# Rattus norvegicus RGD1307595 Enhancer of rudimentary homolog [A0A0G2KAN5]

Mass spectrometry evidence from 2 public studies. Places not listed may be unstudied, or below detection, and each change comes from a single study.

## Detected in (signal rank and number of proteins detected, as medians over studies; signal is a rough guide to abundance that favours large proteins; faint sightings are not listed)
* liver; rank 2100 of 4100 (1 study)
* spermatids; rank 2400 of 4200 (1 study)
* spermatocytes; rank 2400 of 4300 (1 study)